== Clostridioides difficile Aminotransferase (aspC) [Q18CJ7] ==

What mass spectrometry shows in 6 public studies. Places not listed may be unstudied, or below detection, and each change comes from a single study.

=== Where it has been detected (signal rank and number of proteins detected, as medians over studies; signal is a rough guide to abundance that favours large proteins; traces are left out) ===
cultured cells (Clostridioides difficile with Agathobacter rectalis): #130 of 1700 (1 study)
cultured cells: #180 of 1600 (3 studies, 140 to 220)
spores: #180 of 1100 (1 study)

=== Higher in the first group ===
co-culture with Bifidobacterium longum (separated by transwell membrane, 10 h) vs monoculture — Clostridioides difficile ATCC 9689 cells grown in RCM medium in a transwell bottom chamber — 1.5-fold (n=4)
co-culture with Agathobacter rectalis vs mono-culture — Clostridioides difficile 630 grown anaerobically in mGAM medium — 1.8-fold (n=4)

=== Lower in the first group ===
spores vs vegetative cells — spores of Clostridioides difficile 630 vs vegetative cells of Clostridioides difficile 630 grown in culture — 4.2-fold (n=3)